# Whole-cell proteome of cultured Treponema phagedenis (1 to 443 of 1331)

Treponema phagedenis includes strains from bovine digital dermatitis lesions and a human genital saprophyte, the Reiter strain, which is considered non-pathogenic. Cells were grown in routine culture, lysed in SDS, digested with trypsin and analysed by shotgun LC-MS/MS against predicted T. phagedenis proteins. The source does not state whether the bovine or the human strain was analysed.

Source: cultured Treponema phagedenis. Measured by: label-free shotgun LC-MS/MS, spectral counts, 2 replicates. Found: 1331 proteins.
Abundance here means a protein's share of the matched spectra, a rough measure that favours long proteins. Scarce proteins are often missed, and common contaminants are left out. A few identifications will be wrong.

  groL, Chaperonin GroEL; 1.6%
  FUT82_10675, D-ribose ABC transporter substrate-binding protein; 1.3%
  eno, Enolase; 1.3%
  ydbK, Putative 2-oxoacid-flavodoxin fused oxidoreductase:conserved protein 4Fe-4S cluster binding protein; 1%
  gapA, Glyceraldehyde-3-phosphate dehydrogenase; 1%
  tufA, Elongation factor Tu; 1%
  FUT82_17000, Pyridine nucleotide-disulfide oxidoreductase; 0.99%
  FUT82_06015, Urocanate reductase; 0.95%
  TPHV1_50079, Putative 5'-nucleotidase; 0.81%
  pflB, Formate acetyltransferase; 0.76%
  P21989, Flagellar filament 33 kDa core protein; 0.56%
  adhE, Aldehyde-alcohol dehydrogenase; 0.55%
  fba, Class II fructose-1,6-bisphosphate aldolase; 0.54%
  TPHV1_20129, OmpA family protein; 0.51%
  FUT82_14230, Antigen TyF1; 0.46%
  pckG, Phosphoenolpyruvate carboxykinase; 0.45%
  fusA, Elongation factor G; 0.45%
  rpoB, DNA-directed RNA polymerase subunit beta; 0.45%
  oadA, Oxaloacetate decarboxylase alpha chain; 0.44%
  arcA, Arginine deiminase; 0.44%
  rpoC, DNA-directed RNA polymerase subunit beta'; 0.44%
  gluD, Glutamate dehydrogenase; 0.42%
  secA, Protein translocase subunit SecA; 0.42%
  FUT82_03405, Glutaconyl-CoA decarboxylase subunit alpha; 0.41%
  FUT82_03790, Alpha-mannosidase; 0.4%
  glpQ, glycerophosphodiester phosphodiesterase; 0.4%
  FUT82_03555, Flagellar filament outer layer protein FlaA; 0.38%
  greA, Transcription elongation factor GreA; 0.38%
  fldB, 2-hydroxyacyl-CoA dehydratase subunit D; 0.38%
  htpG, Chaperone protein HtpG; 0.38%
  FUT82_13610, Long-chain fatty acid--CoA ligase; 0.37%
  FUT82_06030, Flavodoxin; 0.37%
  HMPREF9195_01618, Cytoplasmic filament protein A; 0.35%
  dnaK, Chaperone protein DnaK; 0.35%
  pta, Phosphate acetyltransferase; 0.34%
  pgk, Phosphoglycerate kinase; 0.34%
  FUT82_02860, Do family serine endopeptidase; 0.34%
  TPHV1_70020, Solute-binding protein family 5 domain-containing protein; 0.34%
  yqeA, Carbamate kinase; 0.34%
  thrS, Threonine--tRNA ligase; 0.33%
  FUT82_03415, CoA transferase subunit A; 0.33%
  mglB, Glucose/galactose-binding lipoprotein; 0.33%
  argI, Ornithine carbamoyltransferase; 0.33%
  FUT82_13720, Major surface protein; 0.32%
  FUT82_10535, Pyruvate, phosphate dikinase; 0.32%
  sudA, NADPH-dependent glutamate synthase; 0.32%
  ileS, Isoleucine--tRNA ligase; 0.32%
  rpsA, Cytidylate kinase; 0.32%
  argS, Arginine--tRNA ligase; 0.32%
  FUT82_00330, RNA-binding transcriptional accessory protein; 0.32%
  tig, Trigger factor; 0.3%
  infB, Translation initiation factor IF-2; 0.29%
  FUT82_13575, Cyclohex-1-ene-1-carbonyl-CoA dehydrogenase; 0.29%
  tpiA, Triosephosphate isomerase; 0.29%
  pnp, Polyribonucleotide nucleotidyltransferase; 0.29%
  flaB, Flagellin; 0.28%
  FUT82_04485, Uncharacterized protein; 0.28%
  lacZ, Beta-galactosidase; 0.28%
  etfB, Electron transfer flavoprotein subunit beta; 0.27%
  TPHV1_30059, AMP-binding enzyme; 0.27%
  glgP, Alpha-1,4 glucan phosphorylase; 0.27%
  rplA, Large ribosomal subunit protein uL1; 0.26%
  etfA, Electron transfer flavoprotein subunit alpha; 0.26%
  lon, Lon protease; 0.26%
  tkt, Transketolase; 0.26%
  FUT82_12890, Membrane protein TmpA; 0.26%
  FUT82_12895, Membrane protein TmpB; 0.25%
  metG, Methionine--tRNA ligase; 0.25%
  alaS, Alanine--tRNA ligase; 0.25%
  bcd, Cyclohex-1-ene-1-carbonyl-CoA dehydrogenase; 0.24%
  hgdB, (R)-2-hydroxyglutaryl-CoA dehydratase subunit beta; 0.24%
  pepD, Cytosol non-specific dipeptidase; 0.24%
  gctB, CoA-transferase subunit beta; 0.24%
  FUT82_13130, Aminopeptidase P family protein; 0.24%
  FUT82_15225, Probable sugar-binding periplasmic protein; 0.23%
  ftsH, ATP-dependent zinc metalloprotease FtsH; 0.23%
  pdxB, 4-phosphoerythronate dehydrogenase; 0.23%
  tpn39b, Basic membrane protein; 0.23%
  FUT82_16200, AMP-binding enzyme; 0.23%
  recA, Protein RecA; 0.23%
  rplI, Large ribosomal subunit protein bL9; 0.23%
  FUT82_06735, Peptidyl-prolyl cis-trans isomerase; 0.23%
  TPHV1_500024, Basic membrane protein; 0.23%
  rpsB, Small ribosomal subunit protein uS2; 0.23%
  gpmA, 2,3-bisphosphoglycerate-dependent phosphoglycerate mutase; 0.23%
  TPHV1_30160, Uncharacterized protein; 0.23%
  FUT82_13570, FprA family A-type flavoprotein; 0.22%
  serS, Serine--tRNA ligase; 0.22%
  FUT82_08660, DUF1858 domain-containing protein; 0.22%
  FUT82_07395, Iron-containing alcohol dehydrogenase; 0.21%
  secD, Protein translocase subunit SecD; 0.21%
  glyQS, Glycine--tRNA ligase; 0.21%
  pfp, Pyrophosphate--fructose 6-phosphate 1-phosphotransferase; 0.21%
  FUT82_03890, IMP dehydrogenase; 0.21%
  cheY, Chemotaxis protein CheY; 0.21%
  pgi, Glucose-6-phosphate isomerase; 0.2%
  valS, Valine--tRNA ligase; 0.2%
  rny, Ribonuclease Y; 0.2%
  ackA, Acetate kinase; 0.2%
  nifJ, Pyruvate:ferredoxin (Flavodoxin) oxidoreductase; 0.2%
  ulaG, L-ascorbate 6-phosphate lactonase; 0.2%
  rplB, Large ribosomal subunit protein uL2; 0.2%
  sufC, Component of SufBCD complex, ATP-binding component of ABC superfamily; 0.2%
  TPHV1_510039, Alpha-2-macroglobulin family protein; 0.19%
  lysS, Lysine--tRNA ligase; 0.19%
  tpl, Tyrosine phenol-lyase; 0.19%
  FUT82_03680, ABC transporter, substrate-binding protein, family 3; 0.19%
  TPHV1_40136, Tetratricopeptide repeat protein (Modular protein); 0.19%
  hsdR, Type I restriction enzyme endonuclease subunit; 0.19%
  pepF, Oligopeptidase F; 0.19%
  sudB, Sulfide dehydrogenase subunit beta; 0.19%
  FUT82_03550, Flagellar filament outer layer protein FlaA; 0.19%
  rplD, Large ribosomal subunit protein uL4; 0.19%
  bamA, Outer membrane protein assembly factor BamA; 0.19%
  rplL, Large ribosomal subunit protein bL12; 0.18%
  rnfC, Ion-translocating oxidoreductase complex subunit C; 0.18%
  TPHV1_360002, Uncharacterized protein; 0.18%
  TPHV1_40119, ABC transporter, solute-binding protein; 0.18%
  TPHV1_510063, inorganic diphosphatase; 0.18%
  pdxS, Pyridoxal 5'-phosphate synthase subunit PdxS; 0.18%
  gltX, Glutamate--tRNA ligase; 0.18%
  pgcA, Phospho-sugar mutase; 0.18%
  FUT82_13940, Lipoprotein; 0.18%
  FUT82_10830, Uncharacterized protein; 0.18%
  rpoA, DNA-directed RNA polymerase subunit alpha; 0.17%
  cysS, Cysteine--tRNA ligase; 0.17%
  FUT82_09760, Aminopeptidase; 0.17%
  hutU, Urocanate hydratase; 0.17%
  TPHV1_300007, Peptidase, S41 family; 0.17%
  HMPREF9195_01459, Pyruvate, phosphate dikinase; 0.17%
  pheS, phenylalanine--tRNA ligase; 0.17%
  FUT82_12200, S46 family peptidase; 0.17%
  nagB, Glucosamine-6-phosphate deaminase; 0.17%
  FUT82_03380, Leucine-rich repeat domain-containing protein; 0.17%
  asnS, Asparagine--tRNA ligase; 0.17%
  sufS, Cysteine desulfurase; 0.17%
  cheX, Chemotaxis protein CheX; 0.17%
  FUT82_14720, Phosphoribosylformylglycinamidine synthase; 0.17%
  FUT82_12195, Efflux RND transporter periplasmic adaptor subunit; 0.17%
  FUT82_13300, Nucleic acid-binding protein; 0.16%
  FUT82_12645, TldD/PmbA family protein; 0.16%
  TPHV1_20059, FG-GAP repeat protein; 0.16%
  atpE, V-type ATP synthase subunit E; 0.16%
  FUT82_10925, Hsp70 family protein; 0.16%
  yidC, Membrane protein insertase YidC; 0.16%
  trpS, Tryptophan--tRNA ligase; 0.16%
  FUT82_11165, ABC transporter, solute-binding protein; 0.16%
  FUT82_00990, 1-acyl-sn-glycerol-3-phosphate acyltransferase; 0.16%
  tpx, Putative thiol peroxidase; 0.16%
  secF, Protein-export membrane protein SecF; 0.15%
  dnaN, Beta sliding clamp; 0.15%
  cheA, Chemotaxis protein CheA; 0.15%
  guaA, GMP synthase [glutamine-hydrolyzing]; 0.15%
  leuS, Leucine--tRNA ligase; 0.15%
  TPHV1_70044, DEAD/DEAH box helicase; 0.15%
  ftcD, glutamate formimidoyltransferase; 0.15%
  rplY, Large ribosomal subunit protein bL25; 0.15%
  groS, Co-chaperonin GroES; 0.15%
  yeiN, Pseudouridine-5'-phosphate glycosidase; 0.15%
  FUT82_04375, Oxidoreductase, short chain dehydrogenase/reductase family protein; 0.15%
  TPHV1_40042, EF-hand domain-containing protein; 0.15%
  rex, Redox-sensing transcriptional repressor Rex; 0.15%
  gatA, Glutamyl-tRNA(Gln) amidotransferase subunit A; 0.14%
  fliN, Flagellar motor switch protein FliN; 0.14%
  FUT82_08490, Tetratricopeptide repeat protein; 0.14%
  grpE, Protein GrpE; 0.14%
  FUT82_15070, Tetratricopeptide repeat protein; 0.14%
  TPHV1_210084, Cache domain protein; 0.14%
  FUT82_12870, Uncharacterized protein; 0.14%
  FUT82_07170, TRAP transporter substrate-binding protein DctP; 0.14%
  FUT82_11225, Outer membrane protein; 0.14%
  ggt, Glutathione hydrolase proenzyme; 0.14%
  nusA, Transcription termination/antitermination protein NusA; 0.14%
  metK, S-adenosylmethionine synthase; 0.14%
  smc, Chromosome partition protein Smc; 0.14%
  ygeY, Putative peptidase; 0.14%
  FUT82_09015, HEAT repeat domain-containing protein; 0.14%
  FUT82_16475, Gfo/Idh/MocA family oxidoreductase; 0.14%
  FUT82_16540, Alpha-glucosidase; 0.13%
  FUT82_03675, NYN domain-containing protein; 0.13%
  dfx, Desulfoferrodoxin; 0.13%
  FUT82_13050, Peptidase M16; 0.13%
  ftnA, Ferritin; 0.13%
  rplJ, Large ribosomal subunit protein uL10; 0.13%
  FUT82_08365, Lipoprotein; 0.13%
  FUT82_16140, Methyl-accepting chemotaxis protein; 0.13%
  FUT82_05880, Aminopeptidase; 0.13%
  FUT82_00220, Mannitol dehydrogenase family protein; 0.13%
  atpB, V-type ATP synthase beta chain; 0.13%
  hisS, Histidine--tRNA ligase; 0.13%
  uxuA, Mannonate dehydratase; 0.13%
  FUT82_15020, Nucleotidyl transferase domain-containing protein; 0.13%
  HMPREF9195_02200, NADP-dependent alcohol dehydrogenase; 0.13%
  FUT82_16345, Uncharacterized protein; 0.13%
  dnaE, DNA polymerase III subunit alpha; 0.13%
  FUT82_04600, Dihydrofolate synthase/folylpolyglutamate synthase; 0.13%
  trxB, Thioredoxin reductase; 0.13%
  rpsG, Small ribosomal subunit protein uS7; 0.13%
  pheT, Phenylalanine--tRNA ligase beta subunit; 0.13%
  gyrB, DNA gyrase subunit B; 0.13%
  TPHV1_20209, Lipoprotein; 0.13%
  uvrA, UvrABC system protein A; 0.13%
  apeB, M18 family aminopeptidase; 0.12%
  TPHV1_90081, Uncharacterized protein; 0.12%
  FUT82_08635, 2-aminoethylphosphonate--pyruvate transaminase; 0.12%
  rplC, Large ribosomal subunit protein uL3; 0.12%
  FUT82_09835, Uncharacterized protein; 0.12%
  TPHV1_40128, Uncharacterized protein; 0.12%
  FUT82_10905, Uncharacterized protein; 0.12%
  FUT82_10555, FprA family A-type flavoprotein; 0.12%
  TPHV1_500009, Receptor family ligand-binding protein; 0.12%
  FUT82_03720, ABC transporter, solute-binding protein; 0.12%
  FUT82_10540, Uncharacterized protein; 0.12%
  FUT82_01120, Alcohol dehydrogenase, iron-dependent; 0.12%
  rplO, Large ribosomal subunit protein uL15; 0.12%
  FUT82_11210, FG-GAP repeat protein; 0.12%
  FUT82_09410, peptidylprolyl isomerase; 0.12%
  rplK, Large ribosomal subunit protein uL11; 0.12%
  hbd, 3-hydroxybutyryl-CoA dehydrogenase; 0.12%
  FUT82_06925, Metal-binding protein ZinT; 0.12%
  FUT82_00245, Tetratricopeptide repeat protein; 0.12%
  prs, ribose-phosphate diphosphokinase; 0.12%
  topA, DNA topoisomerase 1; 0.12%
  FUT82_14240, META domain-containing protein; 0.12%
  FUT82_05780, Sugar ABC transporter substrate-binding protein; 0.11%
  FUT82_04650, Hexokinase; 0.11%
  FUT82_07635, peptidoglycan glycosyltransferase; 0.11%
  ykwC, NAD(P)-dependent oxidoreductase; 0.11%
  ptsI, Phosphoenolpyruvate-protein phosphotransferase; 0.11%
  TPHV1_510029, Uncharacterized protein; 0.11%
  rnfG, Electron transport complex, RnfABCDGE type, G subunit; 0.11%
  FUT82_06750, Uncharacterized protein; 0.11%
  rlpA, Probable endolytic peptidoglycan transglycosylase RlpA; 0.11%
  rpsD, Small ribosomal subunit protein uS4; 0.11%
  upp, Uracil phosphoribosyltransferase; 0.11%
  FUT82_13045, Flagellar motor switch protein FliG; 0.11%
  TPHV1_200056, Copper resistance protein NlpE; 0.11%
  FUT82_07265, DUF6305 domain-containing protein; 0.11%
  yugH, Aminotransferase; 0.11%
  FUT82_03595, Phosphoglucomutase; 0.11%
  mreB, Cell shape-determining protein MreB; 0.11%
  rplF, Large ribosomal subunit protein uL6; 0.11%
  FUT82_04460, Cyclic nucleotide-binding domain protein; 0.11%
  FUT82_00965, Dipeptidase; 0.11%
  FUT82_06000, Lipoprotein; 0.11%
  FUT82_03975, Cyclic nucleotide-binding domain protein; 0.11%
  FUT82_02800, 5'-nucleotidase, C-terminal domain protein (Modular protein); 0.11%
  cheB, Protein-glutamate methylesterase/protein-glutamine glutaminase; 0.11%
  nrdB, Ribonucleoside-diphosphate reductase subunit beta; 0.11%
  TPHV1_140052, Sporulation and cell division repeat protein; 0.11%
  FUT82_11420, Aminotransferase class I/II-fold pyridoxal phosphate-dependent enzyme; 0.11%
  FUT82_03370, ABC transporter, solute-binding protein; 0.11%
  bglA, 6-phospho-beta-glucosidase; 0.11%
  FUT82_07455, SpoIIE family protein phosphatase; 0.11%
  FUT82_15435, Uncharacterized protein; 0.11%
  rplV, Large ribosomal subunit protein uL22; 0.11%
  sbcC, Nuclease SbcCD subunit C; 0.11%
  rpsE, Small ribosomal subunit protein uS5; 0.11%
  sufB, Fe-S cluster assembly protein SufB; 0.11%
  FUT82_15755, Adenosine deaminase; 0.11%
  tpd, 34 kDa membrane antigen; 0.11%
  ykpA, Probable ATP-binding protein YbiT; 0.1%
  FUT82_04200, F420-0--gamma-glutamyl ligase; 0.1%
  FUT82_06440, ATPase; 0.1%
  FUT82_04145, Urocanate reductase; 0.1%
  FUT82_03130, Polysaccharide biosynthesis protein; 0.1%
  fruA, PTS fructose transporter subunit IIC; 0.1%
  FUT82_16235, Helix-turn-helix domain-containing protein; 0.1%
  TPHV1_300019, Uncharacterized protein; 0.1%
  rpsC, Small ribosomal subunit protein uS3; 0.1%
  FUT82_11740, Tetratricopeptide repeat protein; 0.1%
  rbr, Rubrerythrin; 0.1%
  TPHV1_180056, Uncharacterized protein; 0.099%
  deoD, Uridine phosphorylase; 0.099%
  FUT82_08765, OmpA family protein; 0.099%
  FUT82_07830, 4-alpha-glucanotransferase; 0.099%
  FUT82_14270, ABC transporter ATP-binding protein; 0.099%
  FUT82_15470, Nitrogen fixation protein; 0.099%
  FUT82_07715, Aminotransferase class V-fold PLP-dependent enzyme; 0.097%
  TPHV1_160068, Uncharacterized protein; 0.097%
  TPHV1_30237, VWFA domain-containing protein; 0.097%
  TPHV1_30045, Lipoprotein; 0.097%
  FUT82_06835, DUF4954 family protein; 0.097%
  TPHV1_40002, RNA helicase; 0.097%
  ltaA, L-allo-threonine aldolase; 0.097%
  atpI, V-type ATP synthase subunit I; 0.097%
  FUT82_05430, Uncharacterized protein; 0.097%
  FUT82_08720, ABC transporter, solute-binding protein; 0.095%
  trkA, Trk system potassium uptake protein TrkA; 0.095%
  dnaA, Chromosomal replication initiator protein DnaA; 0.095%
  FUT82_07790, peptidylprolyl isomerase; 0.095%
  ddl, D-alanine--D-alanine ligase; 0.095%
  FUT82_09345, Mannosylglycerate hydrolase MGH1-like glycoside hydrolase domain-containing protein; 0.095%
  clpB, Chaperone protein ClpB; 0.095%
  FUT82_01000, endopeptidase La; 0.095%
  FUT82_14570, Restriction endonuclease subunit M; 0.095%
  FUT82_13950, Tetratricopeptide repeat protein; 0.093%
  FUT82_13840, Thioredoxin family protein; 0.093%
  galK, Galactokinase; 0.093%
  TPHV1_150011, ABC transporter, substrate-binding protein, family 3; 0.092%
  TPHV1_40016, P83100 family protein; 0.092%
  atoB, Acetyl-CoA C-acetyltransferase; 0.092%
  fldA, Flavodoxin; 0.092%
  parC, DNA topoisomerase 4 subunit A; 0.092%
  FUT82_07425, Uncharacterized protein; 0.091%
  nusG, Transcription termination/antitermination protein NusG; 0.091%
  murC, UDP-N-acetylmuramate--L-alanine ligase; 0.091%
  FUT82_07225, GAF domain-containing protein; 0.091%
  adk, Adenylate kinase; 0.091%
  TPHV1_170024, ABC transporter, ATP-binding protein; 0.091%
  mutS, DNA mismatch repair protein MutS; 0.09%
  TPHV1_200006, MlrC domain protein; 0.09%
  tyrS, Tyrosine--tRNA ligase; 0.09%
  FUT82_10680, FMN-binding protein; 0.09%
  FUT82_01105, DJ-1/PfpI family protein; 0.09%
  FUT82_16175, TIGR03545 family protein; 0.09%
  FUT82_07275, Succinylglutamate desuccinylase; 0.09%
  FUT82_07460, Anti-sigma factor antagonist; 0.09%
  FUT82_07540, FTR1 family iron permease; 0.09%
  atoC, Fused response regulator of ato opeon, in two-component system with AtoS: response regulator sigma54 interaction protein; 0.09%
  FUT82_09305, Pyridine nucleotide-disulfide oxidoreductase; 0.09%
  FUT82_11465, ABC transporter ATP-binding protein; 0.09%
  udp, Uridine phosphorylase; 0.09%
  FUT82_06425, ATPase; 0.09%
  tnaA, Tryptophanase; 0.088%
  TPHV1_210043, SufB/sufD domain protein; 0.088%
  mglC, Galactoside ABC transporter permease; 0.088%
  TPHV1_170062, DNA 3'-5' helicase; 0.088%
  hutH, Histidine ammonia-lyase; 0.088%
  TPHV1_60118, Soluble ligand binding domain-containing protein; 0.088%
  pepT, Peptidase T; 0.088%
  FUT82_04205, DUF3798 domain-containing protein; 0.088%
  FUT82_15250, Paraslipin; 0.088%
  FUT82_10770, CBS domain protein; 0.086%
  FUT82_07070, Outer membrane lipoprotein-sorting protein; 0.086%
  thyX, Flavin-dependent thymidylate synthase; 0.086%
  glgX, Glycogen debranching protein GlgX; 0.086%
  FUT82_12820, Cyclic nucleotide-binding domain protein; 0.086%
  FUT82_07365, beta-N-acetylhexosaminidase; 0.086%
  FUT82_15495, DUF1926 domain-containing protein; 0.086%
  hutG, Formimidoylglutamase; 0.086%
  efp, Elongation factor P; 0.086%
  TPHV1_60001, Dipeptidase; 0.084%
  FUT82_15255, Paraslipin; 0.084%
  hflC, Protein HflC; 0.084%
  FUT82_07710, Band 7 domain-containing protein; 0.084%
  TPHV1_100007, Choline/ethanolamine kinase; 0.084%
  galE, UDP-glucose 4-epimerase; 0.084%
  FUT82_13145, PilZ domain-containing protein; 0.084%
  FUT82_13535, DUF2225 domain-containing protein; 0.082%
  HMPREF9195_01433, Glutaconyl-CoA decarboxylase subunit alpha; 0.082%
  fliF, Flagellar M-ring protein; 0.082%
  FUT82_09805, Tetratricopeptide repeat protein; 0.082%
  hutI, Imidazolonepropionase; 0.082%
  pncB, Nicotinate phosphoribosyltransferase; 0.082%
  rnfB, Ion-translocating oxidoreductase complex subunit B; 0.082%
  FUT82_10850, Diguanylate cyclase (GGDEF) domain protein; 0.082%
  TPHV1_200043, Lipoprotein; 0.082%
  clpP, ATP-dependent Clp protease proteolytic subunit; 0.082%
  TPHV1_40041, Uncharacterized protein; 0.082%
  FUT82_15030, NAD(P)/FAD-dependent oxidoreductase; 0.08%
  frr, Ribosome-recycling factor; 0.08%
  FUT82_07675, DUF2846 domain-containing protein; 0.08%
  ywdH, Aldehyde dehydrogenase; 0.08%
  rnz, Ribonuclease Z; 0.08%
  ygjH, Methionine--tRNA ligase; 0.08%
  ygeW, Knotted carbamoyltransferase YgeW; 0.08%
  secY, Protein translocase subunit SecY; 0.08%
  ftsY, Signal recognition particle-docking protein FtsY; 0.08%
  TPHV1_70076, ATP-grasp domain protein; 0.078%
  prfC, Peptide chain release factor 3; 0.078%
  rplQ, Large ribosomal subunit protein bL17; 0.078%
  mnmG, tRNA uridine 5-carboxymethylaminomethyl modification enzyme MnmG; 0.078%
  lepB, Signal peptidase I; 0.078%
  yajC, Sec translocon accessory complex subunit YajC; 0.078%
  mrdA, Penicillin-binding protein 2; 0.078%
  FUT82_11700, Uncharacterized protein; 0.078%
  FUT82_02770, HEAT repeat domain-containing protein; 0.076%
  TPHV1_40099, Putative enoyl-(Acyl-carrier-protein) reductase II; 0.076%
  flgE, Flagellar hook protein FlgE; 0.076%
  FUT82_13555, Butyryl-CoA:acetate CoA-transferase; 0.076%
  FUT82_12950, Tetratricopeptide repeat protein; 0.076%
  spsC, DegT/DnrJ/EryC1/StrS aminotransferase family protein; 0.076%
  FUT82_06880, Ankyrin repeat protein; 0.076%
  FUT82_14730, Phosphoribosyltransferase; 0.076%
  TPHV1_30112, IrrE N-terminal-like domain-containing protein; 0.076%
  FUT82_10510, TraB/GumN family protein; 0.076%
  FUT82_11570, Cof-like hydrolase; 0.076%
  TPHV1_160041, WD40 repeat domain-containing protein; 0.076%
  TPHV1_50136, ABC transporter, ATP-binding protein; 0.076%
  FUT82_09415, ABC transporter substrate-binding protein; 0.076%
  FUT82_00310, HPF/RaiA family ribosome-associated protein; 0.076%
  exoA, Exodeoxyribonuclease; 0.074%
  FUT82_06465, Uncharacterized protein; 0.074%
  FUT82_13195, DUF2147 domain-containing protein; 0.074%
  TPHV1_60064, DUF5723 domain-containing protein; 0.074%
  yjgF, Ketoacid-binding protein; 0.074%
  murE, UDP-N-acetylmuramyl-tripeptide synthetase; 0.074%
  TPHV1_220005, Methyl-accepting chemotaxis protein signaling domain protein; 0.074%
  FUT82_14265, Uncharacterized protein; 0.074%
  ligA, DNA ligase; 0.072%
  proA, Gamma-glutamyl phosphate reductase; 0.072%
  dnaX, DNA polymerase III subunit gamma/tau; 0.072%
  flgK, Flagellar hook-associated protein 1; 0.072%
  nadE, Glutamine-dependent NAD(+) synthetase; 0.072%
  FUT82_11410, TrkA N-terminal domain protein; 0.072%
  FUT82_08670, Uncharacterized protein; 0.072%
  FUT82_03075, Kinase, PfkB family; 0.072%
  apt, Adenine phosphoribosyltransferase; 0.072%
  TPHV1_110086, Extracellular solute-binding protein; 0.07%
  FUT82_06145, DUF342 domain-containing protein; 0.07%
  FUT82_12740, N-acetyltransferase domain-containing protein; 0.07%
  FUT82_04125, DUF4015 domain-containing protein; 0.07%
  rplN, Large ribosomal subunit protein uL14; 0.07%
  yedF, Sulfurtransferase-like selenium metabolism protein YedF; 0.07%
  FUT82_01055, NADPH-dependent oxidoreductase; 0.07%
  fliM, Flagellar motor switch protein FliM; 0.07%
  rplM, Large ribosomal subunit protein uL13; 0.07%
  fliW, Flagellar assembly factor FliW; 0.068%
  clpX, ATP-dependent Clp protease ATP-binding subunit ClpX; 0.068%
  ahpC, Alkyl hydroperoxide reductase C; 0.068%
  FUT82_10525, ABC transporter ATP-binding protein; 0.068%
  FUT82_16430, Uncharacterized protein; 0.068%
  TPHV1_210032, Periplasmic binding protein domain-containing protein; 0.068%
  uidA, Beta-glucuronidase; 0.068%
  FUT82_03110, ABC transporter, solute-binding protein; 0.066%
  TPHV1_60002, Dipeptidase; 0.066%
  miaB, tRNA-2-methylthio-N(6)-dimethylallyladenosine synthase; 0.066%
  A0A0B7GXD5, Metallo-beta-lactamase domain protein; 0.066%
  folP-B, dihydropteroate synthase; 0.066%
  TPHV1_100070, RelA/SpoT family protein; 0.066%
  dxr, 1-deoxy-D-xylulose 5-phosphate reductoisomerase; 0.066%
  FUT82_09750, DUF2156 domain-containing protein; 0.066%
  FUT82_16045, Pyridoxal-phosphate dependent enzyme; 0.066%
  FUT82_12650, Metalloprotease TldD/E C-terminal domain-containing protein; 0.066%
  FUT82_10575, Universal stress family protein; 0.066%
  fliH, Flagellar assembly protein FliH; 0.066%
  uxaC, Uronate isomerase; 0.066%
  FUT82_16240, MiaB/RimO family radical SAM methylthiotransferase; 0.066%
  murA, UDP-N-acetylglucosamine 1-carboxyvinyltransferase; 0.064%
  FUT82_13525, YbbR-like domain-containing protein; 0.064%
  rpsF, Small ribosomal subunit protein bS6; 0.064%
  rpsH, Small ribosomal subunit protein uS8; 0.064%

The chaperonin GroEL tops the list, and glycolytic enzymes (enolase, glyceraldehyde-3-phosphate dehydrogenase, fructose-bisphosphate aldolase, phosphoglycerate kinase) and elongation factors Tu and G are abundant. The arginine deiminase pathway is represented by arginine deiminase, ornithine carbamoyltransferase and carbamate kinase, a route bacteria use to make ATP from arginine. Because the strain is not specified, host-specific features cannot be read from this list.